## Plasmodium falciparum PF3D7_0823500 Inner membrane complex protein 1i, putative [Q8IB69]

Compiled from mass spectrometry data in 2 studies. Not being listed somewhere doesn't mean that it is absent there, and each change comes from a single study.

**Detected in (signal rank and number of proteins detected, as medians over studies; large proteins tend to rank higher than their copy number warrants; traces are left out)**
- gametocytes [no. 540 of 4300 (1 study)]
- cultured cells [no. 950 of 4100 (1 study)]

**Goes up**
- GID1 knockout vs wild type — Plasmodium falciparum parasites in cultured human red blood cells, whole cell lysate — 1.6-fold (n=5)
- GID2 knockout vs wild type — Plasmodium falciparum parasites in cultured human red blood cells, whole cell lysate — 2.3-fold (n=5)

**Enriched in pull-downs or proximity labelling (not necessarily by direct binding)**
- SPM3-BirA*-GFP pull-down vs parental control pull-down — streptavidin pull-downs from Plasmodium falciparum 3D7-iGP stage III gametocytes grown in human erythrocytes — 2-fold (n=3)